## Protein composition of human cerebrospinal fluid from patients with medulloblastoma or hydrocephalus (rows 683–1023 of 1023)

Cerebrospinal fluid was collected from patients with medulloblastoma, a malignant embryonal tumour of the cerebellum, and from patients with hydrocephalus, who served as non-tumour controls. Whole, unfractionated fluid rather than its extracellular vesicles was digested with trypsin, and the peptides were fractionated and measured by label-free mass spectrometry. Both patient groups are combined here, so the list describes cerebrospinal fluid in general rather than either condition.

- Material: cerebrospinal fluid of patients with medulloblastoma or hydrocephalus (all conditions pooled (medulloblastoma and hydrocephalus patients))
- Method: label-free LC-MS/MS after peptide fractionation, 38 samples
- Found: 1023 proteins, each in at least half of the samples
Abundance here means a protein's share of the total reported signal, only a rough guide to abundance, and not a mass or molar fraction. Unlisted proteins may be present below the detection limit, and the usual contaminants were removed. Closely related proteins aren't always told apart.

| Gene name | Accession | Description | Amount (ppm) |
| --- | --- | --- | --- |
| COL3A1 | P02461 | Collagen alpha-1(III) chain | 6.9 |
| TGFBR3 | Q03167 | Transforming growth factor beta receptor type 3 | 6.8 |
| GLOD4 | Q9HC38 | Glyoxalase domain-containing protein 4 | 6.8 |
| NUTF2 | P61970 | Nuclear transport factor 2 | 6.7 |
| RAB6A/RAB6B | P20340 | Ras-related protein Rab-6A | 6.7 |
| SERPINA10 | Q9UK55 | Protein Z-dependent protease inhibitor | 6.7 |
| NCL | P19338 | Nucleolin | 6.7 |
| CPN2 | P22792 | Carboxypeptidase N subunit 2 | 6.6 |
| PLD4 | Q96BZ4 | 5'-3' exonuclease PLD4 | 6.6 |
| HDGF | P51858 | Hepatoma-derived growth factor | 6.5 |
| CNTN3 | Q9P232 | Contactin-3 | 6.5 |
| EPDR1 | Q9UM22 | Mammalian ependymin-related protein 1 | 6.5 |
| ATP5F1A | P25705 | ATP synthase F(1) complex subunit alpha, mitochondrial | 6.4 |
| PGM1 | P36871 | Phosphoglucomutase-1 | 6.4 |
| XYLT1 | Q86Y38 | Xylosyltransferase 1 | 6.3 |
| HPRT1 | P00492 | Hypoxanthine-guanine phosphoribosyltransferase | 6.3 |
| SORCS1 | Q8WY21 | VPS10 domain-containing receptor SorCS1 | 6.2 |
| TMEM132D | Q14C87 | Transmembrane protein 132D | 6.1 |
| PDIA3 | P30101 | Protein disulfide-isomerase A3 | 6.1 |
| PLXNA3 | P51805 | Plexin-A3 | 6 |
| DNER | Q8NFT8 | Delta and Notch-like epidermal growth factor-related receptor | 6 |
| TNFRSF21 | O75509 | Tumor necrosis factor receptor superfamily member 21 | 5.9 |
| HABP2 | Q14520 | Factor VII-activating protease | 5.9 |
| GMFB | P60983 | Glia maturation factor beta | 5.9 |
| FMOD | Q06828 | Fibromodulin | 5.9 |
| IGKV2D-24 | A0A075B6R9 | Probable non-functional immunoglobulin kappa variable 2D-24 | 5.9 |
| NECTIN1 | Q15223 | Nectin-1 | 5.8 |
| CLTC | Q00610 | Clathrin heavy chain 1 | 5.8 |
| CLEC11A | Q9Y240 | C-type lectin domain family 11 member A | 5.8 |
| AQP1 | P29972 | Aquaporin-1 | 5.8 |
| B3GALNT1 | O75752 | UDP-GalNAc:beta-1,3-N-acetylgalactosaminyltransferase 1 | 5.7 |
| SGCE | O43556 | Epsilon-sarcoglycan | 5.6 |
| CDH8 | P55286 | Cadherin-8 | 5.6 |
| VCP | P55072 | Transitional endoplasmic reticulum ATPase | 5.6 |
| TSPAN4 | O14817 | Tetraspanin-4 | 5.6 |
| DSC2 | Q02487 | Desmocollin-2 | 5.6 |
| BCHE | P06276 | Cholinesterase | 5.5 |
| LRP8 | Q14114 | Low-density lipoprotein receptor-related protein 8 | 5.5 |
| CRMP1 | Q14194 | Dihydropyrimidinase-related protein 1 | 5.5 |
| CANX | P27824 | Calnexin | 5.4 |
| CPPED1 | Q9BRF8 | Serine/threonine-protein phosphatase CPPED1 | 5.4 |
| AKR1A1 | P14550 | Aldo-keto reductase family 1 member A1 | 5.3 |
| SEMA6D | Q8NFY4 | Semaphorin-6D | 5.3 |
| GALNT7 | Q86SF2 | N-acetylgalactosaminyltransferase 7 | 5.3 |
| ANXA1 | P04083 | Annexin A1 | 5.3 |
| CLDN11 | O75508 | Claudin-11 | 5.2 |
| CDH10 | Q9Y6N8 | Cadherin-10 | 5.2 |
| CHST10 | O43529 | Carbohydrate sulfotransferase 10 | 5.2 |
| SH3BGRL | O75368 | Adapter SH3BGRL | 5.2 |
| IGHV3-48 | P01763 | Immunoglobulin heavy variable 3-48 | 5.1 |
| CEL | P19835 | Bile salt-activated lipase | 5.1 |
| NDRG2 | Q9UN36 | Protein NDRG2 | 5.1 |
| IFI30 | P13284 | Gamma-interferon-inducible lysosomal thiol reductase | 5 |
| GPNMB | Q14956 | Transmembrane glycoprotein NMB | 5 |
| COLEC12 | Q5KU26 | Collectin-12 | 5 |
| COL11A1 | P12107 | Collagen alpha-1(XI) chain | 5 |
| DBI | P07108 | Acyl-CoA-binding protein | 5 |
| GLG1 | Q92896 | Golgi apparatus protein 1 | 5 |
| CORO1A | P31146 | Coronin-1A | 4.9 |
| ITM2B | Q9Y287 | Integral membrane protein 2B | 4.9 |
| EFNA1 | P20827 | Ephrin-A1 | 4.9 |
| CLIC6 | Q96NY7 | Chloride intracellular channel protein 6 | 4.9 |
| GPR37 | O15354 | Prosaposin receptor GPR37 | 4.8 |
| PCDHGC3 | Q9UN70 | Protocadherin gamma-C3 | 4.8 |
| NAGLU | P54802 | Alpha-N-acetylglucosaminidase | 4.8 |
| GSR | P00390 | Glutathione reductase, mitochondrial | 4.7 |
| PGD | P52209 | 6-phosphogluconate dehydrogenase, decarboxylating | 4.7 |
| SEMA3G | Q9NS98 | Semaphorin-3G | 4.6 |
| SERPINE1 | P05121 | Plasminogen activator inhibitor 1 | 4.6 |
| PRELP | P51888 | Prolargin | 4.6 |
| PDYN | P01213 | Proenkephalin-B | 4.6 |
| PDCD6IP | Q8WUM4 | Programmed cell death 6-interacting protein | 4.6 |
| ERAP1 | Q9NZ08 | Endoplasmic reticulum aminopeptidase 1 | 4.5 |
| CSF1 | P09603 | Macrophage colony-stimulating factor 1 | 4.5 |
| GALC | P54803 | Galactocerebrosidase | 4.5 |
| SEMA4B | Q9NPR2 | Semaphorin-4B | 4.5 |
| ESD | P10768 | S-formylglutathione hydrolase | 4.5 |
| EFNB3 | Q15768 | Ephrin-B3 | 4.5 |
| CBLN1 | P23435 | Cerebellin-1 | 4.5 |
| TAGLN3 | Q9UI15 | Transgelin-3 | 4.5 |
| ADAMDEC1 | O15204 | ADAM DEC1 | 4.4 |
| ALAD | P13716 | Delta-aminolevulinic acid dehydratase | 4.3 |
| UBE2V2 | Q15819 | Ubiquitin-conjugating enzyme E2 variant 2 | 4.3 |
| LIPA | P38571 | Lysosomal acid lipase/cholesteryl ester hydrolase | 4.3 |
| MMRN2 | Q9H8L6 | Multimerin-2 | 4.3 |
| NHERF1 | O14745 | Na(+)/H(+) exchange regulatory cofactor NHE-RF1 | 4.3 |
| CXCL12 | P48061 | Stromal cell-derived factor 1 | 4.3 |
| CBLN3 | Q6UW01 | Cerebellin-3 | 4.2 |
| PVALB | P20472 | Parvalbumin alpha | 4.2 |
| MELTF | P08582 | Melanotransferrin | 4.2 |
| CAPS | Q13938 | Calcyphosin | 4.2 |
| CAPZB | P47756 | F-actin-capping protein subunit beta | 4.2 |
| VCAM1 | P19320 | Vascular cell adhesion protein 1 | 4.2 |
| POSTN | Q15063 | Periostin | 4.2 |
| HAGH | Q16775 | Hydroxyacylglutathione hydrolase, mitochondrial | 4.2 |
| NECTIN3 | Q9NQS3 | Nectin-3 | 4.2 |
| MAN2B1 | O00754 | Lysosomal alpha-mannosidase | 4.1 |
| VWA1 | Q6PCB0 | von Willebrand factor A domain-containing protein 1 | 4.1 |
| HSPB1 | P04792 | Heat shock protein beta-1 | 4.1 |
| NEFM | P07197 | Neurofilament medium polypeptide | 4.1 |
| LGALS1 | P09382 | Galectin-1 | 4.1 |
| HYAL1 | Q12794 | Hyaluronidase-1 | 4.1 |
| MST1 | P26927 | Hepatocyte growth factor-like protein | 4.1 |
| PRRT3 | Q5FWE3 | Proline-rich transmembrane protein 3 | 4 |
| PYGB | P11216 | Glycogen phosphorylase, brain form | 4 |
| CSPG4 | Q6UVK1 | Chondroitin sulfate proteoglycan 4 | 4 |
| NTNG1 | Q9Y2I2 | Netrin-G1 | 4 |
| HSPA13 | P48723 | Heat shock 70 kDa protein 13 | 4 |
| CSPG5 | O95196 | Chondroitin sulfate proteoglycan 5 | 4 |
| RBP3 | P10745 | Retinol-binding protein 3 | 4 |
| HNRNPA2B1 | P22626 | Heterogeneous nuclear ribonucleoproteins A2/B1 | 3.9 |
| GNAO1 | P09471 | Guanine nucleotide-binding protein G(o) subunit alpha | 3.9 |
| RTBDN | Q9BSG5 | Retbindin | 3.9 |
| COL15A1 | P39059 | Collagen alpha-1(XV) chain | 3.9 |
| SMPDL3B | Q92485 | Acid sphingomyelinase-like phosphodiesterase 3b | 3.9 |
| CSRP1 | P21291 | Cysteine and glycine-rich protein 1 | 3.8 |
| MMP17 | Q9ULZ9 | Matrix metalloproteinase-17 | 3.8 |
| DNAJC3 | Q13217 | DnaJ homolog subfamily C member 3 | 3.8 |
| GALNT5 | Q7Z7M9 | Polypeptide N-acetylgalactosaminyltransferase 5 | 3.7 |
| ANXA6 | P08133 | Annexin A6 | 3.7 |
| GSTO1 | P78417 | Glutathione S-transferase omega-1 | 3.7 |
| MRC2 | Q9UBG0 | C-type mannose receptor 2 | 3.7 |
| FCGR3A | P08637 | Low affinity immunoglobulin gamma Fc region receptor III-A | 3.7 |
| SYN1 | P17600 | Synapsin-1 | 3.6 |
| CNTN4 | Q8IWV2 | Contactin-4 | 3.6 |
| CHRD | Q9H2X0 | Chordin | 3.6 |
| CHST15 | Q7LFX5 | Carbohydrate sulfotransferase 15 | 3.6 |
| AP2B1 | P63010 | AP-2 complex subunit beta | 3.6 |
| CANT1 | Q8WVQ1 | Soluble calcium-activated nucleotidase 1 | 3.5 |
| PGLS | O95336 | 6-phosphogluconolactonase | 3.5 |
| CDH5 | P33151 | Cadherin-5 | 3.5 |
| PXDN | Q92626 | Peroxidasin homolog | 3.5 |
| CALB1 | P05937 | Calbindin | 3.5 |
| COL5A1 | P20908 | Collagen alpha-1(V) chain | 3.5 |
| IGLV3-10 | A0A075B6K4 | Immunoglobulin lambda variable 3-10 | 3.5 |
| HLA-A | P04439 | HLA class I histocompatibility antigen, A alpha chain | 3.5 |
| KIT | P10721 | Mast/stem cell growth factor receptor Kit | 3.4 |
| DPYSL3 | Q14195 | Dihydropyrimidinase-related protein 3 | 3.4 |
| DPP3 | Q9NY33 | Dipeptidyl peptidase 3 | 3.4 |
| RAB1A | P62820 | Ras-related protein Rab-1A | 3.4 |
| PCDH10 | Q9P2E7 | Protocadherin-10 | 3.4 |
| IGSF21 | Q96ID5 | Immunoglobulin superfamily member 21 | 3.4 |
| BLMH | Q13867 | Bleomycin hydrolase | 3.4 |
| SST | P61278 | Somatostatin | 3.3 |
| MAP2 | P11137 | Microtubule-associated protein 2 | 3.3 |
| HVCN1 | Q96D96 | Voltage-gated hydrogen channel 1 | 3.3 |
| EMILIN1 | Q9Y6C2 | EMILIN-1 | 3.2 |
| ST6GAL2 | Q96JF0 | Beta-galactoside alpha-2,6-sialyltransferase 2 | 3.2 |
| MATN2 | O00339 | Matrilin-2 | 3.2 |
| ACYP2 | P14621 | Acylphosphatase-2 | 3.2 |
| SLC12A2 | P55011 | Solute carrier family 12 member 2 | 3.2 |
| PLXNA1 | Q9UIW2 | Plexin-A1 | 3.2 |
| PALM | O75781 | Paralemmin-1 | 3.2 |
| CLIC1 | O00299 | Chloride intracellular channel protein 1 | 3.2 |
| IGHA2 | P01877 | Immunoglobulin heavy constant alpha 2 | 3.1 |
| GLUL | P15104 | Glutamine synthetase | 3.1 |
| GBA1 | P04062 | Lysosomal acid glucosylceramidase | 3.1 |
| HEG1 | Q9ULI3 | Protein HEG homolog 1 | 3.1 |
| THBS2 | P35442 | Thrombospondin-2 | 3.1 |
| FBN1 | P35555 | Fibrillin-1 | 3 |
| FLOT2 | Q14254 | Flotillin-2 | 3 |
| EIF4A1 | P60842 | Eukaryotic initiation factor 4A-I | 3 |
| GRIA4 | P48058 | Glutamate receptor 4 | 3 |
| ADH5 | P11766 | Alcohol dehydrogenase class-3 | 3 |
| SLC39A10 | Q9ULF5 | Zinc transporter ZIP10 | 3 |
| H1-2 | P16403 | Histone H1.2 | 3 |
| ROBO2 | Q9HCK4 | Roundabout homolog 2 | 3 |
| NPM1 | P06748 | Nucleophosmin | 3 |
| ACAN | P16112 | Aggrecan core protein | 3 |
| ACTN4 | O43707 | Alpha-actinin-4 | 3 |
| PCDHGC5 | Q9Y5F6 | Protocadherin gamma-C5 | 3 |
| FBLN7 | Q53RD9 | Fibulin-7 | 2.9 |
| FCN3 | O75636 | Ficolin-3 | 2.9 |
| SEMA3F | Q13275 | Semaphorin-3F | 2.9 |
| PCDH8 | O95206 | Protocadherin-8 | 2.9 |
| MSTN | O14793 | Growth/differentiation factor 8 | 2.8 |
| GPR37L1 | O60883 | G-protein coupled receptor 37-like 1 | 2.8 |
| EEF2 | P13639 | Elongation factor 2 | 2.8 |
| KIAA1549L | Q6ZVL6 | UPF0606 protein KIAA1549L | 2.8 |
| RIDA | P52758 | 2-iminobutanoate/2-iminopropanoate deaminase | 2.8 |
| MGP | P08493 | Matrix Gla protein | 2.8 |
| ALDH9A1 | P49189 | 4-trimethylaminobutyraldehyde dehydrogenase | 2.8 |
| SPTB | P11277 | Spectrin beta chain, erythrocytic | 2.8 |
| COL4A1 | P02462 | Collagen alpha-1(IV) chain | 2.8 |
| GLO1 | Q04760 | Lactoylglutathione lyase | 2.8 |
| CARTPT | Q16568 | Cocaine- and amphetamine-regulated transcript protein | 2.7 |
| GPC4 | O75487 | Glypican-4 | 2.7 |
| SERPINB1 | P30740 | Leukocyte elastase inhibitor | 2.7 |
| JUP | P14923 | Junction plakoglobin | 2.7 |
| LGI1 | O95970 | Leucine-rich glioma-inactivated protein 1 | 2.7 |
| CRYM | Q14894 | Ketimine reductase mu-crystallin | 2.7 |
| ATP6V1A | P38606 | V-type proton ATPase catalytic subunit A | 2.6 |
| ENPP5 | Q9UJA9 | Ectonucleotide pyrophosphatase/phosphodiesterase family member 5 | 2.6 |
| PSMA7/PSMA8 | O14818 | Proteasome subunit alpha type-7 | 2.6 |
| VSNL1 | P62760 | Visinin-like protein 1 | 2.6 |
| IGHV3OR15-7 | A0A075B7D8 | Immunoglobulin heavy variable 3/OR15-7 (pseudogene) | 2.6 |
| VWF | P04275 | von Willebrand factor | 2.6 |
| B4GALNT1 | Q00973 | Beta-1,4 N-acetylgalactosaminyltransferase 1 | 2.6 |
| DDAH2 | O95865 | Putative hydrolase DDAH2 | 2.6 |
| GLDN | Q6ZMI3 | Gliomedin | 2.6 |
| GAA | P10253 | Lysosomal alpha-glucosidase | 2.5 |
| GDI2 | P50395 | Rab GDP dissociation inhibitor beta | 2.5 |
| PROCR | Q9UNN8 | Endothelial protein C receptor | 2.5 |
| AKR1B1 | P15121 | Aldo-keto reductase family 1 member B1 | 2.5 |
| IGHV3-30 | P01768 | Immunoglobulin heavy variable 3-30 | 2.5 |
| FRRS1L | Q9P0K9 | DOMON domain-containing protein FRRS1L | 2.5 |
| IGHV4-39 | P01824 | Immunoglobulin heavy variable 4-39 | 2.5 |
| ENPP6 | Q6UWR7 | Glycerophosphocholine cholinephosphodiesterase ENPP6 | 2.4 |
| DSG2 | Q14126 | Desmoglein-2 | 2.4 |
| MDK | P21741 | Midkine | 2.4 |
| COL4A2 | P08572 | Collagen alpha-2(IV) chain | 2.4 |
| BSG | P35613 | Basigin | 2.4 |
| PITHD1 | Q9GZP4 | PITH domain-containing protein 1 | 2.4 |
| JAM2 | P57087 | Junctional adhesion molecule B | 2.4 |
| CPN1 | P15169 | Carboxypeptidase N catalytic chain | 2.4 |
| OMD | Q99983 | Osteomodulin | 2.4 |
| SELL | P14151 | L-selectin | 2.4 |
| NEU1 | Q99519 | Sialidase-1 | 2.4 |
| AARS1 | P49588 | Alanine--tRNA ligase, cytoplasmic | 2.4 |
| AHNAK | Q09666 | Neuroblast differentiation-associated protein AHNAK | 2.3 |
| NCKAP1 | Q9Y2A7 | Nck-associated protein 1 | 2.3 |
| NLGN2 | Q8NFZ4 | Neuroligin-2 | 2.3 |
| PCDH17 | O14917 | Protocadherin-17 | 2.3 |
| GLUD1/GLUD2 | P00367 | Glutamate dehydrogenase 1, mitochondrial | 2.3 |
| CYRIB | Q9NUQ9 | CYFIP-related Rac1 interactor B | 2.3 |
| XXYLT1 | Q8NBI6 | Xyloside xylosyltransferase 1 | 2.3 |
| DSTN | P60981 | Destrin | 2.3 |
| UNC5D | Q6UXZ4 | Netrin receptor UNC5D | 2.3 |
| GAL3ST4 | Q96RP7 | Galactose-3-O-sulfotransferase 4 | 2.3 |
| PTPRK | Q15262 | Receptor-type tyrosine-protein phosphatase kappa | 2.3 |
| MENT | Q9BUN1 | Protein MENT | 2.3 |
| SLITRK4 | Q8IW52 | SLIT and NTRK-like protein 4 | 2.3 |
| DDX39B | Q13838 | Spliceosome RNA helicase DDX39B | 2.3 |
| CRYZ | Q08257 | Quinone oxidoreductase | 2.3 |
| SCN3B | Q9NY72 | Sodium channel regulatory subunit beta-3 | 2.3 |
| NXPH4 | O95158 | Neurexophilin-4 | 2.3 |
| PRDX5 | P30044 | Peroxiredoxin-5, mitochondrial | 2.3 |
| DHX9 | Q08211 | ATP-dependent RNA helicase A | 2.3 |
| IGLL1 | P15814 | Immunoglobulin lambda-like polypeptide 1 | 2.2 |
| TGFB2 | P61812 | Transforming growth factor beta-2 proprotein | 2.2 |
| TIE1 | P35590 | Tyrosine-protein kinase receptor Tie-1 | 2.2 |
| CS | O75390 | Citrate synthase, mitochondrial | 2.2 |
| APOC2 | P02655 | Apolipoprotein C-II | 2.2 |
| SLITRK5 | O94991 | SLIT and NTRK-like protein 5 | 2.2 |
| MFAP2 | P55001 | Microfibrillar-associated protein 2 | 2.2 |
| IGSF1 | Q8N6C5 | Immunoglobulin superfamily member 1 | 2.2 |
| ITGAM | P11215 | Integrin alpha-M | 2.2 |
| TPPP3 | Q9BW30 | Tubulin polymerization-promoting protein family member 3 | 2.2 |
| ARPC4 | P59998 | Actin-related protein 2/3 complex subunit 4 | 2.1 |
| RTN4RL1 | Q86UN2 | Reticulon-4 receptor-like 1 | 2.1 |
| LRP1B | Q9NZR2 | Low-density lipoprotein receptor-related protein 1B | 2.1 |
| DYNLL2 | Q96FJ2 | Dynein light chain 2, cytoplasmic | 2.1 |
| JAM3 | Q9BX67 | Junctional adhesion molecule C | 2.1 |
| RAB7A | P51149 | Ras-related protein Rab-7a | 2.1 |
| APOF | Q13790 | Apolipoprotein F | 2.1 |
| PPP2R1A | P30153 | Serine/threonine-protein phosphatase 2A 65 kDa regulatory subunit A alpha isoform | 2.1 |
| CNTN6 | Q9UQ52 | Contactin-6 | 2 |
| IGLON5 | A6NGN9 | IgLON family member 5 | 2 |
| PLBD2 | Q8NHP8 | Putative phospholipase B-like 2 | 2 |
| GSN | Q5T0H9 |  | 2 |
| ARF1/ARF3 | P84077 | ADP-ribosylation factor 1 | 2 |
| LPA | P08519 | Apolipoprotein(a) | 2 |
| EFNB2 | P52799 | Ephrin-B2 | 1.9 |
| WFDC2 | Q14508 | WAP four-disulfide core domain protein 2 | 1.9 |
| CTSA | P10619 | Lysosomal protective protein | 1.9 |
| GRN | P28799 | Progranulin | 1.9 |
| OLFML2A | Q68BL7 | Olfactomedin-like protein 2A | 1.9 |
| SFRP4 | Q6FHJ7 | Secreted frizzled-related protein 4 | 1.9 |
| ATP5F1B | P06576 | ATP synthase F(1) complex subunit beta, mitochondrial | 1.9 |
| IDH1 | O75874 | Isocitrate dehydrogenase [NADP] cytoplasmic | 1.8 |
| IGLV4-60 | A0A075B6I1 | Immunoglobulin lambda variable 4-60 | 1.8 |
| CACNA2D3 | Q8IZS8 | Voltage-dependent calcium channel subunit alpha-2/delta-3 | 1.8 |
| NLGN3 | Q9NZ94 | Neuroligin-3 | 1.8 |
| FBLN2 | P98095 | Fibulin-2 | 1.8 |
| COL12A1 | Q99715 | Collagen alpha-1(XII) chain | 1.8 |
| SUMO2/SUMO3 | P61956 | Small ubiquitin-related modifier 2 | 1.7 |
| GGCT | O75223 | Gamma-glutamylcyclotransferase | 1.7 |
| LAP3 | P28838 | Cytosol aminopeptidase | 1.7 |
| BGN | P21810 | Biglycan | 1.7 |
| SRI | P30626 | Sorcin | 1.7 |
| NTRK3 | Q16288 | NT-3 growth factor receptor | 1.7 |
| FLNA | P21333 | Filamin-A | 1.7 |
| PTK7 | Q13308 | Inactive tyrosine-protein kinase 7 | 1.7 |
| EFCAB14 | O75071 | EF-hand calcium-binding domain-containing protein 14 | 1.7 |
| ALDH1A1 | P00352 | Aldehyde dehydrogenase 1A1 | 1.7 |
| IDH2 | P48735 | Isocitrate dehydrogenase [NADP], mitochondrial | 1.6 |
| NAGA | P17050 | Alpha-N-acetylgalactosaminidase | 1.6 |
| NSF | P46459 | Vesicle-fusing ATPase | 1.6 |
| CBLN4 | Q9NTU7 | Cerebellin-4 | 1.6 |
| CBX3 | Q13185 | Chromobox protein homolog 3 | 1.6 |
| EPHA10 | Q5JZY3 | Ephrin type-A receptor 10 | 1.6 |
| SKP1 | P63208 | S-phase kinase-associated protein 1 | 1.6 |
| IGFBP3 | P17936 | Insulin-like growth factor-binding protein 3 | 1.6 |
| RBP1 | P09455 | Retinol-binding protein 1 | 1.5 |
| PCSK2 | P16519 | Neuroendocrine convertase 2 | 1.5 |
| ANGPTL2 | Q9UKU9 | Angiopoietin-related protein 2 | 1.5 |
| IDUA | P35475 | Alpha-L-iduronidase | 1.5 |
| HK1 | P19367 | Hexokinase-1 | 1.5 |
| PLA2G15 | Q8NCC3 | Lysosomal phospholipase A and acyltransferase | 1.5 |
| PCSK9 | Q8NBP7 | Proprotein convertase subtilisin/kexin type 9 | 1.5 |
| LSR | Q86X29 | Lipolysis-stimulated lipoprotein receptor | 1.5 |
| WDR1 | O75083 | WD repeat-containing protein 1 | 1.5 |
| CAPZA2 | P47755 | F-actin-capping protein subunit alpha-2 | 1.5 |
| AFP | P02771 | Alpha-fetoprotein | 1.5 |
| SGSH | P51688 | N-sulphoglucosamine sulphohydrolase | 1.5 |
| PSMB5 | P28074 | Proteasome subunit beta type-5 | 1.5 |
| UNC5C | O95185 | Netrin receptor UNC5C | 1.4 |
| MGAT1 | P26572 | Alpha-1,3-mannosyl-glycoprotein 2-beta-N-acetylglucosaminyltransferase | 1.4 |
| TPT1 | P13693 | Translationally-controlled tumor protein | 1.4 |
| ST6GALNAC1 | Q9NSC7 | Alpha-N-acetylgalactosaminide alpha-2,6-sialyltransferase 1 | 1.4 |
| RNH1 | P13489 | Ribonuclease inhibitor | 1.4 |
| BCAM | P50895 | Basal cell adhesion molecule | 1.4 |
| RAB10 | P61026 | Ras-related protein Rab-10 | 1.3 |
| EDN3 | P14138 | Endothelin-3 | 1.3 |
| PRG4 | Q92954 | Proteoglycan 4 | 1.3 |
| PNOC | Q13519 | Prepronociceptin | 1.3 |
| IGF2R | P11717 | Cation-independent mannose-6-phosphate receptor | 1.3 |
| STXBP1 | P61764 | Syntaxin-binding protein 1 | 1.3 |
| LAMB1 | P07942 | Laminin subunit beta-1 | 1.3 |
| PPT1 | P50897 | Palmitoyl-protein thioesterase 1 | 1.3 |
| SPOCK3 | Q9BQ16 | Testican-3 | 1.2 |
| NPPC | P23582 | C-type natriuretic peptide | 1.2 |
| MSLN | Q13421 | Mesothelin | 1.2 |
| PSMB1 | P20618 | Proteasome subunit beta type-1 | 1.2 |
| PZP | P20742 | Pregnancy zone protein | 1.2 |
| CDH15 | P55291 | Cadherin-15 | 1.1 |
| ENOPH1 | Q9UHY7 | Enolase-phosphatase E1 | 1.1 |
| MAPK1 | P28482 | Mitogen-activated protein kinase 1 | 1.1 |
| ST8SIA3 | O43173 | Alpha-N-acetylneuraminate alpha-2,8-sialyltransferase ST8SIA3 | 1.1 |
| DPP6 | P42658 | A-type potassium channel modulatory protein DPP6 | 1 |
| HMGB1/HMGB1P1 | P09429 | High mobility group protein B1 | 1 |
| VAPA | Q9P0L0 | Vesicle-associated membrane protein-associated protein A | 0.95 |
| ANP32A | P39687 | Acidic leucine-rich nuclear phosphoprotein 32 family member A | 0.91 |
| GALNT18 | Q6P9A2 | Polypeptide N-acetylgalactosaminyltransferase 18 | 0.9 |
| CHRDL1 | Q9BU40 | Chordin-like protein 1 | 0.87 |
| LAMC1 | P11047 | Laminin subunit gamma-1 | 0.86 |
| HPR | P00739 | Haptoglobin-related protein | 0.84 |
| WARS1 | P23381 | Tryptophan--tRNA ligase, cytoplasmic | 0.71 |
| ICOSLG | O75144 | ICOS ligand | 0.71 |
| VCL | P18206 | Vinculin | 0.69 |
| LAMB2 | P55268 | Laminin subunit beta-2 | 0.58 |